**Chlorocebus sabaeus RNA binding motif protein 19 (RBM19) [A0A0D9S498]**

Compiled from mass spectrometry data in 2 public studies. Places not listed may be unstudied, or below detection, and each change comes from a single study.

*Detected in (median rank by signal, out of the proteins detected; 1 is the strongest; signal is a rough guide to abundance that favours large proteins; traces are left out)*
• COS-7 cells	#2500 of 7900 (1 study)
• Vero E6 cells	#2400 of 6100 (1 study)
• Vero E6 cells (Chlorocebus sabaeus with Severe acute respiratory syndrome coronavirus 2)	#2800 of 6100 (1 study)